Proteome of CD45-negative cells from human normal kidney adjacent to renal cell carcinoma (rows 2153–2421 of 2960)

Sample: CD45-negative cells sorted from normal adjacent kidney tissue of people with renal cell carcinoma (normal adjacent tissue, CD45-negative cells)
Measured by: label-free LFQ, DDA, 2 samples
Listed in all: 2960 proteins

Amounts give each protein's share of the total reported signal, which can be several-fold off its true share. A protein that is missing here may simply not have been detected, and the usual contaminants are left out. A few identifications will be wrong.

2153. AP3B1 (AP-3 complex subunit beta-1) [O00203]  12 ppm, detected in 1 of 2
2154. CEACAM1 (Cell adhesion molecule CEACAM1) [P13688]  12 ppm, detected in 1 of 2
2155. PMM2 (Phosphomannomutase 2) [O15305]  12 ppm
2156. TOM1L2 (TOM1-like protein 2) [Q6ZVM7]  12 ppm
2157. SORBS1 (Sorbin and SH3 domain-containing protein 1) [Q9BX66]  12 ppm
2158. PREP (Prolyl endopeptidase) [P48147]  12 ppm
2159. COQ8A (Atypical kinase COQ8A, mitochondrial) [Q8NI60]  12 ppm
2160. PRKAA1 (5'-AMP-activated protein kinase catalytic subunit alpha-1) [Q13131]  12 ppm
2161. EIF3J (Eukaryotic translation initiation factor 3 subunit J) [O75822]  12 ppm
2162. IGLV3-21 (Immunoglobulin lambda variable 3-21) [P80748]  12 ppm
2163. LIPA (Lysosomal acid lipase/cholesteryl ester hydrolase) [P38571]  12 ppm, detected in 1 of 2
2164. BLVRA (Biliverdin reductase A) [P53004]  12 ppm
2165. EIF3M (Eukaryotic translation initiation factor 3 subunit M) [Q7L2H7]  12 ppm
2166. IFIT1 (Antiviral innate immune response effector IFIT1) [P09914]  12 ppm, detected in 1 of 2
2167. SNW1 (SNW domain-containing protein 1) [Q13573]  12 ppm
2168. PSMF1 (Proteasome inhibitor PI31 subunit) [Q92530]  12 ppm
2169. MRPS27 (Small ribosomal subunit protein mS27) [Q92552]  12 ppm
2170. CHMP2A (Charged multivesicular body protein 2a) [O43633]  12 ppm, detected in 1 of 2
2171. IGHV3-7/IGHV3-21/IGHV3-48/… (Immunoglobulin heavy variable 3-7) [P01780]  12 ppm, detected in 1 of 2
2172. KLC1 (Kinesin light chain 1) [Q07866]  12 ppm
2173. CYBA (Cytochrome b-245 light chain) [P13498]  12 ppm, detected in 1 of 2
2174. MTREX (Exosome RNA helicase MTR4) [P42285]  12 ppm
2175. PSMB10 (Proteasome subunit beta type-10) [P40306]  12 ppm, detected in 1 of 2
2176. WASHC2C/WASHC2A (WASH complex subunit 2C) [Q9Y4E1]  12 ppm
2177. PSMD7 (26S proteasome non-ATPase regulatory subunit 7) [P51665]  12 ppm
2178. HIGD1A (HIG1 domain family member 1A, mitochondrial) [Q9Y241]  12 ppm
2179. DAG1 (Dystroglycan 1) [Q14118]  12 ppm
2180. MRPL50 (Large ribosomal subunit protein mL50) [Q8N5N7]  12 ppm
2181. TMED1 (Transmembrane emp24 domain-containing protein 1) [Q13445]  12 ppm
2182. SCRN2 (Secernin-2) [Q96FV2]  12 ppm
2183. SH3BGRL2 (SH3 domain-binding glutamic acid-rich-like protein 2) [Q9UJC5]  12 ppm
2184. COMTD1 (Catechol O-methyltransferase domain-containing protein 1) [Q86VU5]  12 ppm, detected in 1 of 2
2185. ASB9 (Ankyrin repeat and SOCS box protein 9) [Q96DX5]  12 ppm
2186. DGUOK (Deoxyguanosine kinase, mitochondrial) [Q16854]  12 ppm, detected in 1 of 2
2187. ISCA2 (Iron-sulfur cluster assembly 2 homolog, mitochondrial) [Q86U28]  12 ppm
2188. MIOX (Inositol oxygenase) [Q9UGB7]  11 ppm
2189. ROCK1 (Rho-associated protein kinase 1) [Q13464]  11 ppm
2190. LANCL2 (LanC-like protein 2) [Q9NS86]  11 ppm
2191. VPS28 (Vacuolar protein sorting-associated protein 28 homolog) [Q9UK41]  11 ppm
2192. CHMP5 (Charged multivesicular body protein 5) [Q9NZZ3]  11 ppm, detected in 1 of 2
2193. MRPS30 (Large ribosomal subunit protein mL65) [Q9NP92]  11 ppm, detected in 1 of 2
2194. ITGA2 (Integrin alpha-2) [P17301]  11 ppm
2195. NUP43 (Nucleoporin Nup43) [Q8NFH3]  11 ppm, detected in 1 of 2
2196. COPS6 (COP9 signalosome complex subunit 6) [Q7L5N1]  11 ppm
2197. DDX42 (ATP-dependent RNA helicase DDX42) [Q86XP3]  11 ppm
2198. LNPEP (Leucyl-cystinyl aminopeptidase) [Q9UIQ6]  11 ppm, detected in 1 of 2
2199. GLIPR2 (Golgi-associated plant pathogenesis-related protein 1) [Q9H4G4]  11 ppm, detected in 1 of 2
2200. SLCO2A1 (Solute carrier organic anion transporter family member 2A1) [Q92959]  11 ppm, detected in 1 of 2
2201. CLIP1 (CAP-Gly domain-containing linker protein 1) [P30622]  11 ppm
2202. FAM107B (Protein FAM107B) [Q9H098]  11 ppm, detected in 1 of 2
2203. COA6 (Cytochrome c oxidase assembly factor 6 homolog) [Q5JTJ3]  11 ppm, detected in 1 of 2
2204. THYN1 (Thymocyte nuclear protein 1) [Q9P016]  11 ppm
2205. MRPL24 (Large ribosomal subunit protein uL24m) [Q96A35]  11 ppm, detected in 1 of 2
2206. NHLRC2 (NHL repeat-containing protein 2) [Q8NBF2]  11 ppm
2207. CFHR5 (Complement factor H-related protein 5) [Q9BXR6]  11 ppm, detected in 1 of 2
2208. VPS16 (Vacuolar protein sorting-associated protein 16 homolog) [Q9H269]  11 ppm
2209. ABCF1 (ATP-binding cassette sub-family F member 1) [Q8NE71]  11 ppm
2210. FTL (Ferritin light chain) [P02792]  11 ppm
2211. DMTN (Dematin) [Q08495]  11 ppm
2212. ZNF22 (Zinc finger protein 22) [P17026]  11 ppm, detected in 1 of 2
2213. DDX23 (Probable ATP-dependent RNA helicase DDX23) [Q9BUQ8]  11 ppm
2214. PTGR3 (Prostaglandin reductase 3) [Q8N4Q0]  11 ppm
2215. MTTP (Microsomal triglyceride transfer protein large subunit) [P55157]  11 ppm, detected in 1 of 2
2216. NAGA (Alpha-N-acetylgalactosaminidase) [P17050]  11 ppm
2217. MRPL39 (Large ribosomal subunit protein mL39) [Q9NYK5]  11 ppm
2218. CAV2 (Caveolin-2) [P51636]  11 ppm, detected in 1 of 2
2219. UBXN4 (UBX domain-containing protein 4) [Q92575]  11 ppm
2220. SEPTIN4 (Septin-4) [O43236]  11 ppm, detected in 1 of 2
2221. STMN1 (Stathmin) [P16949]  11 ppm
2222. EML3 (Echinoderm microtubule-associated protein-like 3) [Q32P44]  11 ppm, detected in 1 of 2
2223. LYRM7 (Complex III assembly factor LYRM7) [Q5U5X0]  11 ppm, detected in 1 of 2
2224. NT5C (5'(3')-deoxyribonucleotidase, cytosolic type) [Q8TCD5]  11 ppm
2225. RAB8A (Ras-related protein Rab-8A) [P61006]  11 ppm
2226. SLC22A6 (Solute carrier family 22 member 6) [Q4U2R8]  11 ppm
2227. DUSP3 (Dual specificity protein phosphatase 3) [P51452]  11 ppm
2228. ATP6V1C2 (V-type proton ATPase subunit C 2) [Q8NEY4]  11 ppm, detected in 1 of 2
2229. CPSF2 (Cleavage and polyadenylation specificity factor subunit 2) [Q9P2I0]  11 ppm
2230. ADRM1 (Proteasomal ubiquitin receptor ADRM1) [Q16186]  11 ppm
2231. GIMAP8 (GTPase IMAP family member 8) [Q8ND71]  10 ppm
2232. NUP37 (Nucleoporin Nup37) [Q8NFH4]  10 ppm
2233. GRSF1 (G-rich sequence factor 1) [Q12849]  10 ppm
2234. GOLGB1 (Golgin subfamily B member 1) [Q14789]  10 ppm
2235. SRP68 (Signal recognition particle subunit SRP68) [Q9UHB9]  10 ppm
2236. MGAM (Maltase-glucoamylase) [O43451]  10 ppm, detected in 1 of 2
2237. GTF3C4 (General transcription factor 3C polypeptide 4) [Q9UKN8]  10 ppm
2238. FMNL1 (Formin-like protein 1) [O95466]  10 ppm, detected in 1 of 2
2239. ITGA5 (Integrin alpha-5) [P08648]  10 ppm
2240. PRKCB (Protein kinase C beta type) [P05771]  10 ppm
2241. SUPT5H (Transcription elongation factor SPT5) [O00267]  10 ppm
2242. B3GLCT (Beta-1,3-glucosyltransferase) [Q6Y288]  10 ppm
2243. MRPL54 (Large ribosomal subunit protein mL54) [Q6P161]  10 ppm, detected in 1 of 2
2244. SDHAF2 (Succinate dehydrogenase assembly factor 2, mitochondrial) [Q9NX18]  10 ppm
2245. ARFIP1 (Arfaptin-1) [P53367]  10 ppm
2246. AP3M1 (AP-3 complex subunit mu-1) [Q9Y2T2]  10 ppm
2247. ZNF326 (DBIRD complex subunit ZNF326) [Q5BKZ1]  10 ppm
2248. ITSN2 (Intersectin-2) [Q9NZM3]  10 ppm
2249. MYO18A (Unconventional myosin-XVIIIa) [Q92614]  10 ppm
2250. SON (Protein SON) [P18583]  10 ppm
2251. PRPSAP2 (Phosphoribosyl pyrophosphate synthase-associated protein 2) [O60256]  10 ppm
2252. IFIT3 (Interferon-induced protein with tetratricopeptide repeats 3) [O14879]  9.9 ppm
2253. TBC1D24 (TBC1 domain family member 24) [Q9ULP9]  9.9 ppm
2254. MRPS26 (Small ribosomal subunit protein mS26) [Q9BYN8]  9.9 ppm
2255. RBM22 (Pre-mRNA-splicing factor RBM22) [Q9NW64]  9.9 ppm
2256. UBE2V1 (Ubiquitin-conjugating enzyme E2 variant 1) [Q13404]  9.9 ppm, detected in 1 of 2
2257. RNF20 (E3 ubiquitin-protein ligase BRE1A) [Q5VTR2]  9.9 ppm
2258. ACP6 (Lysophosphatidic acid phosphatase type 6) [Q9NPH0]  9.8 ppm
2259. ZC3H14 (Zinc finger CCCH domain-containing protein 14) [Q6PJT7]  9.8 ppm, detected in 1 of 2
2260. CUL3 (Cullin-3) [Q13618]  9.8 ppm
2261. DOCK10 (Dedicator of cytokinesis protein 10) [Q96BY6]  9.8 ppm, detected in 1 of 2
2262. ATE1 (Arginyl-tRNA--protein transferase 1) [O95260]  9.7 ppm
2263. L1CAM (Neural cell adhesion molecule L1) [P32004]  9.7 ppm, detected in 1 of 2
2264. NPNT (Nephronectin) [Q6UXI9]  9.6 ppm, detected in 1 of 2
2265. GNAI1 (Guanine nucleotide-binding protein G(i) subunit alpha-1) [P63096]  9.6 ppm
2266. CCDC47 (PAT complex subunit CCDC47) [Q96A33]  9.6 ppm
2267. MCAT (Malonyl-CoA-acyl carrier protein transacylase, mitochondrial) [Q8IVS2]  9.6 ppm
2268. GFUS (GDP-L-fucose synthase) [Q13630]  9.6 ppm
2269. NENF (Neudesin) [Q9UMX5]  9.5 ppm, detected in 1 of 2
2270. SLC25A22/SLC25A18 (Mitochondrial glutamate carrier 1) [Q9H936]  9.5 ppm, detected in 1 of 2
2271. POLR2I (DNA-directed RNA polymerase II subunit RPB9) [P36954]  9.5 ppm
2272. ITPR2 (Inositol 1,4,5-trisphosphate-gated calcium channel ITPR2) [Q14571]  9.5 ppm
2273. ARRB2 (Beta-arrestin-2) [P32121]  9.5 ppm, detected in 1 of 2
2274. PBDC1 (Protein PBDC1) [Q9BVG4]  9.5 ppm
2275. CETN2 (Centrin-2) [P41208]  9.4 ppm, detected in 1 of 2
2276. XRN2 (5'-3' exoribonuclease 2) [Q9H0D6]  9.4 ppm
2277. TBCB (Tubulin-folding cofactor B) [Q99426]  9.4 ppm, detected in 1 of 2
2278. IARS1 (Isoleucine--tRNA ligase, cytoplasmic) [P41252]  9.4 ppm, detected in 1 of 2
2279. MT-ATP8 (ATP synthase F(0) complex subunit 8) [P03928]  9.4 ppm, detected in 1 of 2
2280. CD46 (Membrane cofactor protein) [P15529]  9.4 ppm
2281. SRSF11 (Serine/arginine-rich splicing factor 11) [Q05519]  9.4 ppm
2282. SCAMP1 (Secretory carrier-associated membrane protein 1) [O15126]  9.4 ppm, detected in 1 of 2
2283. PDSS2 (All trans-polyprenyl-diphosphate synthase PDSS2) [Q86YH6]  9.4 ppm, detected in 1 of 2
2284. PARP14 (Protein mono-ADP-ribosyltransferase PARP14) [Q460N5]  9.3 ppm, detected in 1 of 2
2285. NUP160 (Nuclear pore complex protein Nup160) [Q12769]  9.3 ppm
2286. BRK1 (Protein BRICK1) [Q8WUW1]  9.3 ppm
2287. ARHGEF6 (Rho guanine nucleotide exchange factor 6) [Q15052]  9.3 ppm, detected in 1 of 2
2288. CYB5B (Cytochrome b5 type B) [O43169]  9.3 ppm, detected in 1 of 2
2289. MTHFS (5-formyltetrahydrofolate cyclo-ligase) [P49914]  9.2 ppm, detected in 1 of 2
2290. PLEKHA6 (Pleckstrin homology domain-containing family A member 6) [Q9Y2H5]  9.2 ppm
2291. LBR (Delta(14)-sterol reductase LBR) [Q14739]  9.2 ppm, detected in 1 of 2
2292. EIF5 (Eukaryotic translation initiation factor 5) [P55010]  9.2 ppm
2293. VPS33A (Vacuolar protein sorting-associated protein 33A) [Q96AX1]  9.2 ppm
2294. LMOD1 (Leiomodin-1) [P29536]  9.2 ppm
2295. CYRIB (CYFIP-related Rac1 interactor B) [Q9NUQ9]  9.2 ppm
2296. YLPM1 (YLP motif-containing protein 1) [P49750]  9.2 ppm
2297. IKBIP (Inhibitor of nuclear factor kappa-B kinase-interacting protein) [Q70UQ0]  9.2 ppm
2298. XPO7 (Exportin-7) [Q9UIA9]  9.1 ppm
2299. UMPS (Uridine 5'-monophosphate synthase) [P11172]  9.1 ppm
2300. FLNC (Filamin-C) [Q14315]  9.1 ppm, detected in 1 of 2
2301. SLC43A2 (Large neutral amino acids transporter small subunit 4) [Q8N370]  9 ppm, detected in 1 of 2
2302. MTX3 (Metaxin-3) [Q5HYI7]  9 ppm, detected in 1 of 2
2303. ARHGEF17 (Rho guanine nucleotide exchange factor 17) [Q96PE2]  9 ppm
2304. PPP1CC (Serine/threonine-protein phosphatase PP1-gamma catalytic subunit) [P36873]  9 ppm, detected in 1 of 2
2305. HDHD2 (Haloacid dehalogenase-like hydrolase domain-containing protein 2) [Q9H0R4]  9 ppm
2306. POLR2A (DNA-directed RNA polymerase II subunit RPB1) [P24928]  9 ppm
2307. SEPHS1 (Selenide, water dikinase 1) [P49903]  8.9 ppm, detected in 1 of 2
2308. SPCS3 (Signal peptidase complex subunit 3) [P61009]  8.9 ppm, detected in 1 of 2
2309. ITPR1 (Inositol 1,4,5-trisphosphate-gated calcium channel ITPR1) [Q14643]  8.9 ppm
2310. ARMC1 (Armadillo repeat-containing protein 1) [Q9NVT9]  8.9 ppm
2311. ARHGEF1 (Rho guanine nucleotide exchange factor 1) [Q92888]  8.9 ppm, detected in 1 of 2
2312. PRPS2 (Ribose-phosphate pyrophosphokinase 2) [P11908]  8.8 ppm, detected in 1 of 2
2313. PLPP3 (Phospholipid phosphatase 3) [O14495]  8.8 ppm, detected in 1 of 2
2314. SGTA (Small glutamine-rich tetratricopeptide repeat-containing protein alpha) [O43765]  8.8 ppm, detected in 1 of 2
2315. UQCC2 (Ubiquinol-cytochrome c reductase complex assembly factor 2) [Q9BRT2]  8.8 ppm
2316. TSPAN9 (Tetraspanin-9) [O75954]  8.8 ppm, detected in 1 of 2
2317. TP53I3 (Quinone oxidoreductase PIG3) [Q53FA7]  8.7 ppm
2318. MRPL27 (Large ribosomal subunit protein bL27m) [Q9P0M9]  8.7 ppm, detected in 1 of 2
2319. EPM2AIP1 (EPM2A-interacting protein 1) [Q7L775]  8.7 ppm
2320. PAFAH1B3 (Platelet-activating factor acetylhydrolase IB subunit alpha1) [Q15102]  8.7 ppm, detected in 1 of 2
2321. NFKB1 (Nuclear factor NF-kappa-B p105 subunit) [P19838]  8.7 ppm, detected in 1 of 2
2322. MTDH (Protein LYRIC) [Q86UE4]  8.6 ppm, detected in 1 of 2
2323. BTF3L4 (Transcription factor BTF3 homolog 4) [Q96K17]  8.6 ppm, detected in 1 of 2
2324. CPOX (Oxygen-dependent coproporphyrinogen-III oxidase, mitochondrial) [P36551]  8.6 ppm
2325. LYPLA2 (Acyl-protein thioesterase 2) [O95372]  8.6 ppm
2326. SYNM (Synemin) [O15061]  8.6 ppm
2327. AGPAT5 (1-acyl-sn-glycerol-3-phosphate acyltransferase epsilon) [Q9NUQ2]  8.6 ppm
2328. VAC14 (Protein VAC14 homolog) [Q08AM6]  8.6 ppm
2329. BUD31 (Protein BUD31 homolog) [P41223]  8.6 ppm, detected in 1 of 2
2330. DNAJC10 (DnaJ homolog subfamily C member 10) [Q8IXB1]  8.6 ppm
2331. VPS25 (Vacuolar protein-sorting-associated protein 25) [Q9BRG1]  8.6 ppm
2332. CTCF (Transcriptional repressor CTCF) [P49711]  8.6 ppm
2333. RPL29 (Large ribosomal subunit protein eL29) [P47914]  8.5 ppm, detected in 1 of 2
2334. BCS1L (Mitochondrial chaperone BCS1) [Q9Y276]  8.5 ppm
2335. ALDOC (Fructose-bisphosphate aldolase C) [P09972]  8.5 ppm
2336. APOOL (MICOS complex subunit MIC27) [Q6UXV4]  8.5 ppm
2337. CCDC93 (Coiled-coil domain-containing protein 93) [Q567U6]  8.5 ppm
2338. MTIF3 (Translation initiation factor IF-3, mitochondrial) [Q9H2K0]  8.5 ppm
2339. MPI (Mannose-6-phosphate isomerase) [P34949]  8.4 ppm
2340. ATXN2L (Ataxin-2-like protein) [Q8WWM7]  8.4 ppm
2341. PYCARD (Apoptosis-associated speck-like protein containing a CARD) [Q9ULZ3]  8.4 ppm
2342. RPS6KA3 (Ribosomal protein S6 kinase alpha-3) [P51812]  8.4 ppm
2343. CSK (Tyrosine-protein kinase CSK) [P41240]  8.4 ppm
2344. IGFBP2 (Insulin-like growth factor-binding protein 2) [P18065]  8.4 ppm, detected in 1 of 2
2345. AZGP1 (Zinc-alpha-2-glycoprotein) [P25311]  8.3 ppm
2346. NUP210 (Nuclear pore membrane glycoprotein 210) [Q8TEM1]  8.3 ppm, detected in 1 of 2
2347. ABI1 (Abl interactor 1) [Q8IZP0]  8.3 ppm
2348. ICAM3 (Intercellular adhesion molecule 3) [P32942]  8.3 ppm
2349. COLGALT1 (Procollagen galactosyltransferase 1) [Q8NBJ5]  8.3 ppm
2350. CUL4A (Cullin-4A) [Q13619]  8.3 ppm
2351. DNAJC5 (DnaJ homolog subfamily C member 5) [Q9H3Z4]  8.2 ppm
2352. ZNF185 (Zinc finger protein 185) [O15231]  8.2 ppm
2353. MSRB2 (Methionine-R-sulfoxide reductase B2, mitochondrial) [Q9Y3D2]  8.2 ppm, detected in 1 of 2
2354. TFRC (Transferrin receptor protein 1) [P02786]  8.2 ppm
2355. ZC3H6 (Zinc finger CCCH domain-containing protein 6) [P61129]  8.2 ppm, detected in 1 of 2
2356. FMR1 (Fragile X messenger ribonucleoprotein 1) [Q06787]  8.2 ppm, detected in 1 of 2
2357. PPP1R9B (Neurabin-2) [Q96SB3]  8.1 ppm, detected in 1 of 2
2358. GLUD2 (Glutamate dehydrogenase 2, mitochondrial) [P49448]  8.1 ppm, detected in 1 of 2
2359. HMOX1 (Heme oxygenase 1) [P09601]  8.1 ppm, detected in 1 of 2
2360. VPS13C (Intermembrane lipid transfer protein VPS13C) [Q709C8]  8.1 ppm
2361. PFDN5 (Prefoldin subunit 5) [Q99471]  8.1 ppm, detected in 1 of 2
2362. KYAT3 (Kynurenine--oxoglutarate transaminase 3) [Q6YP21]  8 ppm
2363. LPCAT2 (Lysophosphatidylcholine acyltransferase 2) [Q7L5N7]  8 ppm, detected in 1 of 2
2364. MAP1S (Microtubule-associated protein 1S) [Q66K74]  8 ppm, detected in 1 of 2
2365. UGT2A3 (UDP-glucuronosyltransferase 2A3) [Q6UWM9]  8 ppm, detected in 1 of 2
2366. SH3GLB2 (Endophilin-B2) [Q9NR46]  8 ppm, detected in 1 of 2
2367. SEC23B (Protein transport protein Sec23B) [Q15437]  8 ppm
2368. GSDMD (Gasdermin-D) [P57764]  7.9 ppm
2369. RBM17 (Splicing factor 45) [Q96I25]  7.9 ppm
2370. GAK (Cyclin-G-associated kinase) [O14976]  7.9 ppm
2371. RENBP (N-acylglucosamine 2-epimerase) [P51606]  7.9 ppm
2372. PLOD3 (Multifunctional procollagen lysine hydroxylase and glycosyltransferase LH3) [O60568]  7.9 ppm
2373. SIN3A (Paired amphipathic helix protein Sin3a) [Q96ST3]  7.8 ppm
2374. NCKAP1L (Nck-associated protein 1-like) [P55160]  7.8 ppm, detected in 1 of 2
2375. GGT5 (Glutathione hydrolase 5 proenzyme) [P36269]  7.8 ppm
2376. TMEM192 (Transmembrane protein 192) [Q8IY95]  7.8 ppm, detected in 1 of 2
2377. SERPINF1 (Pigment epithelium-derived factor) [P36955]  7.7 ppm, detected in 1 of 2
2378. PTTG1IP (Pituitary tumor-transforming gene 1 protein-interacting protein) [P53801]  7.7 ppm
2379. NMES1 (Normal mucosa of esophagus-specific gene 1 protein) [Q9C002]  7.7 ppm, detected in 1 of 2
2380. PTK2 (Focal adhesion kinase 1) [Q05397]  7.7 ppm
2381. NAGLU (Alpha-N-acetylglucosaminidase) [P54802]  7.6 ppm
2382. CUL5 (Cullin-5) [Q93034]  7.6 ppm
2383. MTA2 (Metastasis-associated protein MTA2) [O94776]  7.6 ppm
2384. NSUN2 (RNA cytosine C(5)-methyltransferase NSUN2) [Q08J23]  7.6 ppm, detected in 1 of 2
2385. PLEKHA2 (Pleckstrin homology domain-containing family A member 2) [Q9HB19]  7.5 ppm, detected in 1 of 2
2386. ISYNA1 (Inositol-3-phosphate synthase 1) [Q9NPH2]  7.5 ppm, detected in 1 of 2
2387. ATP1B3 (Sodium/potassium-transporting ATPase subunit beta-3) [P54709]  7.5 ppm, detected in 1 of 2
2388. GMFB (Glia maturation factor beta) [P60983]  7.5 ppm, detected in 1 of 2
2389. USP39 (Ubiquitin carboxyl-terminal hydrolase 39) [Q53GS9]  7.5 ppm
2390. RPL13A (Large ribosomal subunit protein uL13) [P40429]  7.5 ppm, detected in 1 of 2
2391. SMARCB1 (SWI/SNF-related matrix-associated actin-dependent regulator of chromatin subfamily B member 1) [Q12824]  7.4 ppm
2392. TMX4 (Thioredoxin-related transmembrane protein 4) [Q9H1E5]  7.4 ppm, detected in 1 of 2
2393. DDX21 (Nucleolar RNA helicase 2) [Q9NR30]  7.4 ppm
2394. UBAP2L (Ubiquitin-associated protein 2-like) [Q14157]  7.4 ppm
2395. ITGB4 (Integrin beta-4) [P16144]  7.4 ppm
2396. DYNLT1 (Dynein light chain Tctex-type 1) [P63172]  7.4 ppm
2397. PFDN6 (Prefoldin subunit 6) [O15212]  7.4 ppm, detected in 1 of 2
2398. MFN1 (Mitofusin-1) [Q8IWA4]  7.3 ppm
2399. CGN (Cingulin) [Q9P2M7]  7.3 ppm, detected in 1 of 2
2400. ASH2L (Set1/Ash2 histone methyltransferase complex subunit ASH2) [Q9UBL3]  7.3 ppm, detected in 1 of 2
2401. PFAS (Phosphoribosylformylglycinamidine synthase) [O15067]  7.3 ppm
2402. DCPS (m7GpppX diphosphatase) [Q96C86]  7.3 ppm, detected in 1 of 2
2403. PABPC4 (Polyadenylate-binding protein 4) [Q13310]  7.2 ppm, detected in 1 of 2
2404. PF4V1 (Platelet factor 4 variant) [P10720]  7.2 ppm, detected in 1 of 2
2405. FMO4 (Dimethylaniline monooxygenase [N-oxide-forming] 4) [P31512]  7.2 ppm
2406. LYRM4 (LYR motif-containing protein 4) [Q9HD34]  7.2 ppm, detected in 1 of 2
2407. SUSD2 (Sushi domain-containing protein 2) [Q9UGT4]  7.2 ppm
2408. ARL15 (ADP-ribosylation factor-like protein 15) [Q9NXU5]  7.2 ppm, detected in 1 of 2
2409. HINT3 (Adenosine 5'-monophosphoramidase HINT3) [Q9NQE9]  7.1 ppm, detected in 1 of 2
2410. DMAC2L (ATP synthase subunit s, mitochondrial) [Q99766]  7.1 ppm, detected in 1 of 2
2411. RETSAT (All-trans-retinol 13,14-reductase) [Q6NUM9]  7.1 ppm, detected in 1 of 2
2412. RNASE2 (Non-secretory ribonuclease) [P10153]  7.1 ppm, detected in 1 of 2
2413. THOC1 (THO complex subunit 1) [Q96FV9]  7 ppm
2414. MRPS2 (Small ribosomal subunit protein uS2m) [Q9Y399]  7 ppm, detected in 1 of 2
2415. PRODH (Proline dehydrogenase 1, mitochondrial) [O43272]  7 ppm, detected in 1 of 2
2416. ASAP2 (Arf-GAP with SH3 domain, ANK repeat and PH domain-containing protein 2) [O43150]  7 ppm, detected in 1 of 2
2417. MYO1G (Unconventional myosin-Ig) [B0I1T2]  7 ppm, detected in 1 of 2
2418. CLASP1 (CLIP-associating protein 1) [Q7Z460]  7 ppm
2419. PTPN6 (Tyrosine-protein phosphatase non-receptor type 6) [P29350]  7 ppm, detected in 1 of 2
2420. ADHFE1 (Hydroxyacid-oxoacid transhydrogenase, mitochondrial) [Q8IWW8]  7 ppm, detected in 1 of 2
2421. MMP7 (Matrilysin) [P09237]  7 ppm, detected in 1 of 2